**trans-2-Hexenoylglycine**

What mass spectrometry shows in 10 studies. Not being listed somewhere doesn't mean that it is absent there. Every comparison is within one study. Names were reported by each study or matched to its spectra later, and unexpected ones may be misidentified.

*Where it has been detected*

blood plasma (Homo sapiens)	5 studies
urine (Homo sapiens)	2 studies
blood plasma (Mus musculus)	2 studies
blood serum (Mus musculus)	2 studies
blood plasma (Mus musculus with Plasmodium chabaudi)	1 study

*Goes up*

4-day vegetarian diet vs habitual omnivorous diet [urine of healthy omnivorous adult women]: 1.7× (n=35)